Os01g0155600 protein (Os01g0155600), Oryza sativa [Q5ZCD9]

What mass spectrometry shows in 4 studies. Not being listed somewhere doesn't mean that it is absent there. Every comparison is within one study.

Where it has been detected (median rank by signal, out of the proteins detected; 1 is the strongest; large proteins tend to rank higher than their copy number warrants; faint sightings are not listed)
- leaf	rank 3200 of 7500 (3 studies, 1500 to 4300)
- shoot	rank 2600 of 4300 (1 study)
- shoot (Oryza sativa with Rhizoctonia solani)	rank 2700 of 4300 (1 study)